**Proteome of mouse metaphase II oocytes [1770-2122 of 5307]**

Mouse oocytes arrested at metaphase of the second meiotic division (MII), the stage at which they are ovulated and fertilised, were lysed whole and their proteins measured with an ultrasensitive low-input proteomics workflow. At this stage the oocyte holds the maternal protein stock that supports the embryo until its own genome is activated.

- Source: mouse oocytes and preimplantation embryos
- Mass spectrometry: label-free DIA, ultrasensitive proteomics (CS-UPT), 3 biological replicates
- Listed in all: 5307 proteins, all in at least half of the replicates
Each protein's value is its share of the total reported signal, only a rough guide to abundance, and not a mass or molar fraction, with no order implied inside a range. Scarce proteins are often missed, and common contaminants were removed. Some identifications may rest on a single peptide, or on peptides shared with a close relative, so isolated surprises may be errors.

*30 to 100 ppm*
- Abcb7, Iron-sulfur clusters transporter ABCB7, mitochondrial [Q61102]
- Abcd3, ATP-binding cassette sub-family D member 3 [P55096]
- Abhd10, Palmitoyl-protein thioesterase ABHD10, mitochondrial [Q6PE15]
- Abhd4, (Lyso)-N-acylphosphatidylethanolamine lipase [Q8VD66]
- Acat2, Acetyl-CoA acetyltransferase, cytosolic [Q8CAY6]
- Acsl4, Long-chain-fatty-acid--CoA ligase 4 [Q9QUJ7]
- Actl6a, Actin-like protein 6A [Q9Z2N8]
- Ado, 2-aminoethanethiol dioxygenase [Q6PDY2]
- Afg3l1, Mitochondrial inner membrane m-AAA protease component AFG3L1 [Q920A7]
- Agfg1, Arf-GAP domain and FG repeat-containing protein 1 [Q8K2K6]
- Agps, Alkyldihydroxyacetonephosphate synthase, peroxisomal [Q8C0I1]
- Aida, Axin interactor, dorsalization-associated protein [Q8C4Q6]
- Akr1b8, Aldose reductase-related protein 2 [P45377]
- Akt1, RAC-alpha serine/threonine-protein kinase [P31750]
- Alad, Delta-aminolevulinic acid dehydratase [P10518]
- Amn1, Protein AMN1 homolog [B8JKV0]
- Ankrd44, Serine/threonine-protein phosphatase 6 regulatory ankyrin repeat subunit B [B2RXR6]
- Ap1g1, AP-1 complex subunit gamma-1 [P22892]
- Ap1s1, AP-1 complex subunit sigma-1A [P61967]
- Arfgef1, Brefeldin A-inhibited guanine nucleotide-exchange protein 1 [G3X9K3]
- Arhgap28, Rho GTPase-activating protein 28 [Q8BN58]
- Arpc1a, Actin-related protein 2/3 complex subunit 1A [Q9R0Q6]
- Atp13a1, Endoplasmic reticulum transmembrane helix translocase [Q9EPE9]
- Atp2b1, Plasma membrane calcium-transporting ATPase 1 [G5E829]
- Aurka, Aurora kinase A [P97477]
- Blmh, Bleomycin hydrolase [Q8R016]
- Blvra, Biliverdin reductase A [Q9CY64]
- Bpnt1, 3'(2'),5'-bisphosphate nucleotidase 1 [Q9Z0S1]
- Bspry, B box and SPRY domain-containing protein [Q80YW5]
- Btbd10, BTB/POZ domain-containing protein 10 [Q80X66]
- Bzw1, eIF5-mimic protein 2 [Q9CQC6]
- Cacfd1, Calcium channel flower homolog [Q8BG21]
- Cad, Multifunctional protein CAD [B2RQC6]
- Calcoco1, Calcium-binding and coiled-coil domain-containing protein 1 [Q8CGU1]
- Calu, Calumenin [O35887]
- Camsap1, Calmodulin-regulated spectrin-associated protein 1 [A2AHC3]
- Cast, Calpastatin [P51125]
- Cbr4, 3-oxoacyl-[acyl-carrier-protein] reductase [Q91VT4]
- Cbx2, Chromobox protein homolog 2 [P30658]
- Ccdc88b, Coiled-coil domain-containing protein 88B [Q4QRL3]
- Ccno, Cyclin-O [P0C242]
- Cd151, CD151 antigen [O35566]
- Cdc42bpb, Serine/threonine-protein kinase MRCK beta [Q7TT50]
- Cdh1, Cadherin-1 [P09803]
- Cdipt, CDP-diacylglycerol--inositol 3-phosphatidyltransferase [Q8VDP6]
- Cdk2, Cyclin-dependent kinase 2 [P97377]
- Cds1, Phosphatidate cytidylyltransferase 1 [P98191]
- Chd4, Chromodomain-helicase-DNA-binding protein 4 [Q6PDQ2]
- Cherp, Calcium homeostasis endoplasmic reticulum protein [Q8CGZ0]
- Chmp1a, Charged multivesicular body protein 1a [Q921W0]
- Ciao1, Probable cytosolic iron-sulfur protein assembly protein CIAO1 [Q99KN2]
- Clcc1, Chloride channel CLIC-like protein 1 [Q99LI2]
- Clpp, ATP-dependent Clp protease proteolytic subunit, mitochondrial [O88696]
- Cmtr1, Cap-specific mRNA (nucleoside-2'-O-)-methyltransferase 1 [Q9DBC3]
- Cmtr2, Cap-specific mRNA (nucleoside-2'-O-)-methyltransferase 2 [Q8BWQ4]
- Cnot2, CCR4-NOT transcription complex subunit 2 [Q8C5L3]
- Cog1, Conserved oligomeric Golgi complex subunit 1 [Q9Z160]
- Cog3, Conserved oligomeric Golgi complex subunit 3 [Q8CI04]
- Col6a5, Collagen alpha-5(VI) chain [A6H584]
- Cope, Coatomer subunit epsilon [O89079]
- Coq9, Ubiquinone biosynthesis protein COQ9, mitochondrial [Q8K1Z0]
- Cox7a2l, Cytochrome c oxidase subunit 7A2-like, mitochondrial [Q61387]
- Cpne1, Copine-1 [Q8C166]
- Cpsf1, Cleavage and polyadenylation specificity factor subunit 1 [Q9EPU4]
- Crnkl1, Crooked neck-like protein 1 [P63154]
- Csrp1, Cysteine and glycine-rich protein 1 [P97315]
- Cul3, Cullin-3 [Q9JLV5]
- Cutc, Copper homeostasis protein cutC homolog [Q9D8X1]
- Dazl, Deleted in azoospermia-like [Q64368]
- Ddhd2, Triacylglycerol hydrolase DDHD2 [Q80Y98]
- Ddx17, Probable ATP-dependent RNA helicase DDX17 [Q501J6]
- Ddx4, ATP-dependent RNA helicase DDX4 [Q61496]
- Denr, Density-regulated protein [Q9CQJ6]
- Derl1, Derlin-1 [Q99J56]
- Derl3, Derlin-3 [Q9D8K3]
- Dnal4, Dynein axonemal light chain 4 [Q9DCM4]
- Dpcd, Protein DPCD [Q8BPA8]
- Drg1, Developmentally-regulated GTP-binding protein 1 [P32233]
- Eef1akmt1, EEF1A lysine methyltransferase 1 [Q9CY45]
- Eif3f, Eukaryotic translation initiation factor 3 subunit F [Q9DCH4]
- Elac2, Zinc phosphodiesterase ELAC protein 2 [Q80Y81]
- Eps15, Epidermal growth factor receptor substrate 15 [P42567]
- Erlin1, Erlin-1 [Q91X78]
- Erlin2, Erlin-2 [Q8BFZ9]
- Ermp1, Endoplasmic reticulum metallopeptidase 1 [Q3UVK0]
- Esyt2, Extended synaptotagmin-2 [Q3TZZ7]
- Ezh2, Histone-lysine N-methyltransferase EZH2 [Q61188]
- Faah, Fatty-acid amide hydrolase 1 [O08914]
- Fam114a2, Protein FAM114A2 [Q8VE88]
- Fam177a1, Protein FAM177A1 [Q8BR63]
- Fbp2, Fructose-1,6-bisphosphatase isozyme 2 [P70695]
- Fbxo38, F-box only protein 38 [Q8BMI0]
- Fbxo7, F-box only protein 7 [Q3U7U3]
- Fdxr, NADPH:adrenodoxin oxidoreductase, mitochondrial [Q61578]
- Fhad1, Forkhead-associated domain-containing protein 1 [A6PWD2]
- Fis1, Mitochondrial fission 1 protein [Q9CQ92]
- Flad1, FAD synthase [Q8R123]
- Flna, Filamin-A [Q8BTM8]
- Fnbp1l, Formin-binding protein 1-like [Q8K012]
- Focad, Focadhesin [A2AKG8]
- Fpgs, Folylpolyglutamate synthase, mitochondrial [P48760]
- Gale, UDP-glucose 4-epimerase [Q8R059]
- Galnt2, Polypeptide N-acetylgalactosaminyltransferase 2 [Q6PB93]
- Gatad2b, Transcriptional repressor p66-beta [Q8VHR5]
- Gcat, 2-amino-3-ketobutyrate coenzyme A ligase, mitochondrial [O88986]
- Gcc2, GRIP and coiled-coil domain-containing protein 2 [Q8CHG3]
- Gcnt4, Beta-1,3-galactosyl-O-glycosyl-glycoprotein beta-1,6-N-acetylglucosaminyltransferase 4 [E9Q649]
- Ghitm, Growth hormone-inducible transmembrane protein [Q91VC9]
- Gmfb, Glia maturation factor beta [Q9CQI3]
- Gnai1, Guanine nucleotide-binding protein G(i) subunit alpha-1 [B2RSH2]
- Gnl1, Guanine nucleotide-binding protein-like 1 [P36916]
- Gorasp2, Golgi reassembly-stacking protein 2 [Q99JX3]
- Gosr2, Golgi SNAP receptor complex member 2 [O35166]
- Gpaa1, GPI-anchor transamidase component GPAA1 [Q9WTK3]
- Gpcpd1, Glycerophosphocholine phosphodiesterase GPCPD1 [Q8C0L9]
- Gpx3, Glutathione peroxidase 3 [P46412]
- Gspt1, Eukaryotic peptide chain release factor GTP-binding subunit ERF3A [Q8R050]
- Gss, Glutathione synthetase [P51855]
- Gsto1, Glutathione S-transferase omega-1 [O09131]
- Hacd3, Very-long-chain (3R)-3-hydroxyacyl-CoA dehydratase 3 [Q8K2C9]
- Hddc2, 5'-deoxynucleotidase HDDC2 [Q3SXD3]
- Hdhd5, Haloacid dehalogenase-like hydrolase domain-containing 5 [Q91WM2]
- Hectd3, E3 ubiquitin-protein ligase HECTD3 [Q3U487]
- Hint3, Adenosine 5'-monophosphoramidase HINT3 [Q9CPS6]
- Hjurp, Holliday junction recognition protein [Q6PG16]
- Hnrnpab, Heterogeneous nuclear ribonucleoprotein A/B [Q99020]
- Hras, GTPase HRas [Q61411]
- Hsdl2, Hydroxysteroid dehydrogenase-like protein 2 [Q2TPA8]
- Hspa1l, Heat shock 70 kDa protein 1-like [P16627]
- Icmt, Protein-S-isoprenylcysteine O-methyltransferase [Q9EQK7]
- Ifit1, Antiviral innate immune response effector IFIT1 [Q64282]
- Igsf3, Immunoglobulin superfamily member 3 [Q6ZQA6]
- Ilkap, Integrin-linked kinase-associated serine/threonine phosphatase 2C [Q8R0F6]
- Irf3, Interferon regulatory factor 3 [P70671]
- Itgb1, Integrin beta-1 [P09055]
- Jup, Junction plakoglobin [Q02257]
- Kdsr, 3-ketodihydrosphingosine reductase [Q6GV12]
- Klc1, Kinesin light chain 1 [O88447]
- Kpna4, Importin subunit alpha-3 [O35343]
- Lancl2, LanC-like protein 2 [Q9JJK2]
- Larp4b, La-related protein 4B [Q6A0A2]
- Lig4, DNA ligase 4 [Q8BTF7]
- Lin7c, Protein lin-7 homolog C [O88952]
- Lmf2, Lipase maturation factor 2 [Q8C3X8]
- Lrrfip2, Leucine-rich repeat flightless-interacting protein 2 [Q91WK0]
- Lsm5, U6 snRNA-associated Sm-like protein LSm5 [P62322]
- Lztfl1, Leucine zipper transcription factor-like protein 1 [Q9JHQ5]
- Macf1, Microtubule-actin cross-linking factor 1, isoforms 1/2/3/4 [Q9QXZ0]
- Magi1, Membrane-associated guanylate kinase, WW and PDZ domain-containing protein 1 [Q6RHR9]
- Magoh, Protein mago nashi homolog [P61327]
- Manf, Mesencephalic astrocyte-derived neurotrophic factor [Q9CXI5]
- Map1lc3a, Microtubule-associated protein 1 light chain 3 alpha [Q91VR7]
- Map4k5, Mitogen-activated protein kinase kinase kinase kinase 5 [Q8BPM2]
- Med30, Mediator of RNA polymerase II transcription subunit 30 [Q9CQI9]
- Mepce, 7SK snRNA methylphosphate capping enzyme [Q8K3A9]
- Mff, Mitochondrial fission factor [Q6PCP5]
- Mgat4a, Alpha-1,3-mannosyl-glycoprotein 4-beta-N-acetylglucosaminyltransferase A [Q812G0]
- Micu2, Calcium uptake protein 2, mitochondrial [Q8CD10]
- Mid1, E3 ubiquitin-protein ligase Midline-1 [O70583]
- Mmgt1, ER membrane protein complex subunit 5 [Q8K273]
- Mon2, Protein MON2 homolog [Q80TL7]
- Mrps25, Small ribosomal subunit protein mS25 [Q9D125]
- Msrb3, Methionine-R-sulfoxide reductase B3, mitochondrial [Q8BU85]
- Mtfr1l, Mitochondrial fission regulator 1-like [Q9CWE0]
- Mtfr2, Mitochondrial fission regulator 2 [Q8VED8]
- Mthfd2, Bifunctional methylenetetrahydrofolate dehydrogenase/cyclohydrolase, mitochondrial [P18155]
- Mtpap, Poly(A) RNA polymerase, mitochondrial [Q9D0D3]
- Mtpn, Myotrophin [P62774]
- Myef2, Myelin expression factor 2 [Q8C854]
- Myg1, MYG1 exonuclease [Q9JK81]
- Nampt, Nicotinamide phosphoribosyltransferase [Q99KQ4]
- Natd1, Protein NATD1 [Q9DBW3]
- Nck1, SH2/SH3 adapter protein Nck1 [Q99M51]
- Ndfip2, NEDD4 family-interacting protein 2 [Q91ZP6]
- Ndufa10, NADH dehydrogenase [ubiquinone] 1 alpha subcomplex subunit 10, mitochondrial [Q99LC3]
- Ndufa8, NADH dehydrogenase [ubiquinone] 1 alpha subcomplex subunit 8 [Q9DCJ5]
- Ndufaf7, Protein arginine methyltransferase NDUFAF7, mitochondrial [Q9CWG8]
- Necap1, Adaptin ear-binding coat-associated protein 1 [Q9CR95]
- Nek3, Serine/threonine-protein kinase Nek3 [Q9R0A5]
- Ngef, Ephexin-1 [Q8CHT1]
- Nherf1, Na(+)/H(+) exchange regulatory cofactor NHE-RF1 [P70441]
- Nhlrc2, NHL repeat-containing protein 2 [Q8BZW8]
- Nit2, Omega-amidase NIT2 [Q9JHW2]
- Nlrp9c, NACHT, LRR and PYD domains-containing protein 9C [Q66X01]
- Nmt1, Glycylpeptide N-tetradecanoyltransferase 1 [O70310]
- Npc1, NPC intracellular cholesterol transporter 1 [O35604]
- Nptn, Neuroplastin [P97300]
- Nr2c1, Nuclear receptor subfamily 2 group C member 1 [Q505F1]
- Nsmce3, Non-structural maintenance of chromosomes element 3 homolog [Q9CPR8]
- Nub1, NEDD8 ultimate buster 1 [P54729]
- Nubpl, Iron-sulfur cluster transfer protein NUBPL [Q9CWD8]
- Nudcd2, NudC domain-containing protein 2 [Q9CQ48]
- Numa1, Nuclear mitotic apparatus protein 1 [E9Q7G0]
- Nup43, Nucleoporin Nup43 [P59235]
- Nup88, Nuclear pore complex protein Nup88 [Q8CEC0]
- Nusap1, Nucleolar and spindle-associated protein 1 [Q9ERH4]
- Oard1, ADP-ribose glycohydrolase OARD1 [Q8R5F3]
- Oat, Ornithine aminotransferase, mitochondrial [P29758]
- Oga, Protein O-GlcNAcase [Q9EQQ9]
- Otulin, Ubiquitin thioesterase otulin [Q3UCV8]
- Pacrgl, PACRG-like protein [Q9D3X5]
- Paip1, Polyadenylate-binding protein-interacting protein 1 [Q8VE62]
- Pak1, Serine/threonine-protein kinase PAK 1 [O88643]
- Pam16, Mitochondrial import inner membrane translocase subunit TIM16 [Q9CQV1]
- Pan2, PAN2-PAN3 deadenylation complex catalytic subunit Pan2 [Q8BGF7]
- Pbdc1, Protein PBDC1 [Q9D0B6]
- Pcbd2, Pterin-4-alpha-carbinolamine dehydratase 2 [Q9CZL5]
- Pcyox1, Prenylcysteine oxidase 1 [Q9CQF9]
- Pdpr, Pyruvate dehydrogenase phosphatase regulatory subunit, mitochondrial [Q7TSQ8]
- Pelo, Protein pelota homolog [Q80X73]
- Pex1, Peroxisomal ATPase PEX1 [Q5BL07]
- Phex, Phosphate-regulating neutral endopeptidase PHEX [P70669]
- Phf5a, PHD finger-like domain-containing protein 5A [P83870]
- Phip, PH-interacting protein [Q8VDD9]
- Phpt1, 14 kDa phosphohistidine phosphatase [Q9DAK9]
- Pigt, GPI-anchor transamidase component PIGT [Q8BXQ2]
- Pikfyve, 1-phosphatidylinositol 3-phosphate 5-kinase [Q9Z1T6]
- Pin4, Peptidyl-prolyl cis-trans isomerase NIMA-interacting 4 [Q9CWW6]
- Pitpnb, Phosphatidylinositol transfer protein beta isoform [P53811]
- Pla2g15, Lysosomal phospholipase A and acyltransferase [Q8VEB4]
- Pmpcb, Mitochondrial-processing peptidase subunit beta [Q9CXT8]
- Ppm1f, Protein phosphatase 1F [Q8CGA0]
- Ppp1cb, Serine/threonine-protein phosphatase PP1-beta catalytic subunit [P62141]
- Ppp1r10, Serine/threonine-protein phosphatase 1 regulatory subunit 10 [Q80W00]
- Ppp2cb, Serine/threonine-protein phosphatase 2A catalytic subunit beta isoform [P62715]
- Ppp6r1, Serine/threonine-protein phosphatase 6 regulatory subunit 1 [Q7TSI3]
- Prkaca, cAMP-dependent protein kinase catalytic subunit alpha [P05132]
- Prxl2a, Peroxiredoxin-like 2A [Q9CYH2]
- Psmc5, 26S proteasome regulatory subunit 8 [P62196]
- Psrc1, Proline/serine-rich coiled-coil protein 1 [Q9D0P7]
- Ptbp1, Polypyrimidine tract-binding protein 1 [P17225]
- Ptpn6, Tyrosine-protein phosphatase non-receptor type 6 [P29351]
- Q91V76, Ester hydrolase C11orf54 homolog
- Q9D937, Uncharacterized protein C11orf98 homolog
- Rab12, Ras-related protein Rab-12 [P35283]
- Rac3, Ras-related C3 botulinum toxin substrate 3 [P60764]
- Ranbp9, Ran-binding protein 9 [P69566]
- Rangap1, Ran GTPase-activating protein 1 [P46061]
- Rap1b, Ras-related protein Rap-1b [Q99JI6]
- Rasa2, Ras GTPase-activating protein 2 [P58069]
- Rbm12, RNA-binding protein 12 [Q8R4X3]
- Rbm14, RNA-binding protein 14 [Q8C2Q3]
- Rbm25, RNA-binding protein 25 [B2RY56]
- Rbpms2, RNA-binding protein with multiple splicing 2 [Q8VC52]
- Rdh12, Retinol dehydrogenase 12 [Q8BYK4]
- Reps1, RalBP1-associated Eps domain-containing protein 1 [O54916]
- Rer1, Protein RER1 [Q9CQU3]
- Rfc4, Replication factor C subunit 4 [Q99J62]
- Rheb, GTP-binding protein Rheb [Q921J2]
- Rictor, Rapamycin-insensitive companion of mTOR [Q6QI06]
- Rimkla, N-acetylaspartylglutamate synthase A [Q6PFX8]
- Rnf126, E3 ubiquitin-protein ligase RNF126 [Q91YL2]
- Rnf170, E3 ubiquitin-protein ligase RNF170 [Q8CBG9]
- Rnf181, E3 ubiquitin-protein ligase RNF181 [Q9CY62]
- Rnf2, E3 ubiquitin-protein ligase RING2 [Q9CQJ4]
- Rnf25, E3 ubiquitin-protein ligase RNF25 [Q9QZR0]
- Romo1, Reactive oxygen species modulator 1 [P60603]
- Rpa3, Replication protein A 14 kDa subunit [Q9CQ71]
- Rpap3, RNA polymerase II-associated protein 3 [Q9D706]
- Rpl32, Large ribosomal subunit protein eL32 [P62911]
- Rps21, Small ribosomal subunit protein eS21 [Q9CQR2]
- RtcA, RNA 3'-terminal phosphate cyclase [Q9D7H3]
- Sars2, Serine--tRNA ligase, mitochondrial [Q9JJL8]
- Scamp2, Secretory carrier-associated membrane protein 2 [Q9ERN0]
- Scfd2, Sec1 family domain-containing protein 2 [Q8BTY8]
- Sdcbp, Syntenin-1 [O08992]
- Sdf2, Stromal cell-derived factor 2 [Q9DCT5]
- Sec23ip, SEC23-interacting protein [Q6NZC7]
- Sephs2, Selenide, water dikinase 2 [P97364]
- Septin2, Septin-2 [P42208]
- Serinc5, Serine incorporator 5 [Q8BHJ6]
- Sf3a3, Splicing factor 3A subunit 3 [Q9D554]
- Sf3b1, Splicing factor 3B subunit 1 [Q99NB9]
- Sgpl1, Sphingosine-1-phosphate lyase 1 [Q8R0X7]
- Sh3bp2, SH3 domain-binding protein 2 [Q06649]
- Sh3glb1, Endophilin-B1 [Q9JK48]
- Skic8, Superkiller complex protein 8 [Q9ERF3]
- Slc30a9, Proton-coupled zinc antiporter SLC30A9, mitochondrial [Q5IRJ6]
- Smap1, Stromal membrane-associated protein 1 [Q91VZ6]
- Smarca4, SWI/SNF-related matrix-associated actin-dependent regulator of chromatin subfamily A member 4 [Q3TKT4]
- Smu1, WD40 repeat-containing protein SMU1 [Q3UKJ7]
- Snap23, Synaptosomal-associated protein 23 [O09044]
- Snrnp70, U1 small nuclear ribonucleoprotein 70 kDa [Q62376]
- Snrpa1, U2 small nuclear ribonucleoprotein A' [P57784]
- Snx11, Sorting nexin-11 [Q91WL6]
- Spag9, C-Jun-amino-terminal kinase-interacting protein 4 [Q58A65]
- Spcs3, Signal peptidase complex subunit 3 [Q6ZWQ7]
- Srp19, Signal recognition particle 19 kDa protein [Q9D7A6]
- Srprb, Signal recognition particle receptor subunit beta [P47758]
- Srrt, Serrate RNA effector molecule homolog [Q99MR6]
- Srsf9, Serine/arginine-rich splicing factor 9 [Q9D0B0]
- Ssr1, Translocon-associated protein subunit alpha [Q9CY50]
- Ssu72, RNA polymerase II subunit A C-terminal domain phosphatase SSU72 [Q9CY97]
- Stk38l, Serine/threonine-protein kinase 38-like [Q7TSE6]
- Stom, Stomatin [P54116]
- Stxbp6, Syntaxin-binding protein 6 [Q8R3T5]
- Sympk, Symplekin [Q80X82]
- Tacc1, Transforming acidic coiled-coil-containing protein 1 [Q6Y685]
- Tbc1d17, TBC1 domain family member 17 [Q8BYH7]
- Tbcb, Tubulin-folding cofactor B [Q9D1E6]
- Tdp1, Tyrosyl-DNA phosphodiesterase 1 [Q8BJ37]
- Tdrd3, Tudor domain-containing protein 3 [Q91W18]
- Thg1l, Probable tRNA(His) guanylyltransferase [Q9CY52]
- Thumpd1, THUMP domain-containing protein 1 [Q99J36]
- Timm9, Mitochondrial import inner membrane translocase subunit Tim9 [Q9WV98]
- Tmem11, Transmembrane protein 11, mitochondrial [Q8BK08]
- Tmem126a, Transmembrane protein 126A [Q9D8Y1]
- Tmem135, Transmembrane protein 135 [Q9CYV5]
- Tmem209, Transmembrane protein 209 [Q8BRG8]
- Tmem30a, Cell cycle control protein 50A [Q8VEK0]
- Tmem41b, Transmembrane protein 41B [Q8K1A5]
- Tmem43, Transmembrane protein 43 [Q9DBS1]
- Tmem63b, Mechanosensitive cation channel TMEM63B [Q3TWI9]
- Tmem9, Proton-transporting V-type ATPase complex assembly regulator TMEM9 [Q9CR23]
- Tmpo, Lamina-associated polypeptide 2, isoforms beta/delta/epsilon/gamma [Q61029]
- Tnfaip8, Tumor necrosis factor alpha-induced protein 8 [Q921Z5]
- Tollip, Toll-interacting protein [Q9QZ06]
- Trappc13, Trafficking protein particle complex subunit 13 [Q3TIR1]
- Trim75, Tripartite motif-containing protein 75 [Q3UWZ0]
- Trps1, Zinc finger transcription factor Trps1 [Q925H1]
- Ttyh3, Protein tweety homolog 3 [Q6P5F7]
- Tulp3, Tubby-related protein 3 [O88413]
- Txn, Thioredoxin [P10639]
- U2af2, Splicing factor U2AF 65 kDa subunit [P26369]
- Ube2a, Ubiquitin-conjugating enzyme E2 A [Q9Z255]
- Ube2d2, Ubiquitin-conjugating enzyme E2 D2 [P62838]
- Ube2l3, Ubiquitin-conjugating enzyme E2 L3 [P68037]
- Ube2q2, Ubiquitin-conjugating enzyme E2 Q2 [Q8K2Z8]
- Ube4b, Ubiquitin conjugation factor E4 B [Q9ES00]
- Ubr3, E3 ubiquitin-protein ligase UBR3 [Q5U430]
- Ubxn7, UBX domain-containing protein 7 [Q6P5G6]
- Ufsp2, Ufm1-specific protease 2 [Q99K23]
- Ugdh, UDP-glucose 6-dehydrogenase [O70475]
- Unc45a, Protein unc-45 homolog A [Q99KD5]
- Uqcr10, Cytochrome b-c1 complex subunit 9 [Q8R1I1]
- Usp46, Ubiquitin carboxyl-terminal hydrolase 46 [P62069]
- Vamp8, Vesicle-associated membrane protein 8 [O70404]
- Vars1, Valine--tRNA ligase [Q9Z1Q9]
- Vps11, Vacuolar protein sorting-associated protein 11 homolog [Q91W86]
- Vps45, Vacuolar protein sorting-associated protein 45 [P97390]
- Vwa8, von Willebrand factor A domain-containing protein 8 [Q8CC88]
- Wasf2, Actin-binding protein WASF2 [Q8BH43]
- Whamm, WASP homolog-associated protein with actin, membranes and microtubules [Q571B6]
- Xpo5, Exportin-5 [Q924C1]
- Xrcc4, DNA repair protein XRCC4 [Q924T3]
- Yars1, Tyrosine--tRNA ligase, cytoplasmic [Q91WQ3]
- Yars2, Tyrosine--tRNA ligase, mitochondrial [Q8BYL4]
- Yipf6, Protein YIPF6 [Q8BR70]
- Zfyve16, Zinc finger FYVE domain-containing protein 16 [Q80U44]
- Zfyve19, Abscission/NoCut checkpoint regulator [Q9DAZ9]
- Znf316, Zinc finger protein 316 [Q6PGE4]
- Znf771, Zinc finger protein 771 [Q8BJ90]
- Zpr1, Zinc finger protein ZPR1 [Q62384]